Title: GNB1 (Guanine nucleotide-binding protein G(I)/G(S)/G(T) subunit beta-1) in Canis lupus [P62872]

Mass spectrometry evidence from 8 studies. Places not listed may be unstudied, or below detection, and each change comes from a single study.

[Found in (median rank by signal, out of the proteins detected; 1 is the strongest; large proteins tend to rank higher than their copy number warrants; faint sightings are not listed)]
* endothelial colony-forming cells [no. 370 of 7200 (1 study)]
* mammary tumor [no. 210 of 2000 (1 study)]
* MDCK cells [no. 230 of 740 (1 study)]

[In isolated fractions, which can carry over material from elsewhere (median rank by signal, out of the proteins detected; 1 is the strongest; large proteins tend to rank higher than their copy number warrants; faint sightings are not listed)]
* dog uterine stromal cells, extracellular vesicles [no. 43 of 2200 (1 study)]
* MDCK cells, extracellular vesicles [no. 62 of 570 (1 study)]
* cerebrospinal fluid, extracellular vesicles [no. 130 of 1300 (1 study)]
* cerebrospinal fluid, SEC fraction 4 [no. 280 of 1100 (1 study)]
* duodenum, mucus [no. 530 of 3300 (1 study)]
* proximal colon, mucus [no. 660 of 3200 (1 study)]
* cecum, mucus [no. 720 of 2700 (1 study)]
* distal colon, mucus [no. 950 of 3600 (1 study)]
* jejunum, mucus [no. 1000 of 3500 (1 study)]

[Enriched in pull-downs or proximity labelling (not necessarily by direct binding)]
* anti-GFP pull-downs from MDCK-C7 cells expressing tagged human claudins or GFP; claudin 11 pull-down vs GFP alone: 2.4× (n=4)
* anti-GFP pull-downs from MDCK-C7 cells expressing tagged human claudins or GFP; claudin 15 pull-down vs GFP alone: 2.5× (n=4)
* anti-GFP pull-downs from MDCK-C7 cells expressing tagged human claudins or GFP; claudin 18.1 pull-down vs GFP alone: 2.7× (n=4)

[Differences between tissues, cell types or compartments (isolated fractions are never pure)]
* pooled cerebrospinal fluid from dogs; SEC fraction 3 (EV-enriched) vs intact CSF: 120× higher (n=3)
* pooled cerebrospinal fluid from dogs; SEC fraction 3 vs SEC fraction 5: 16× higher (n=3)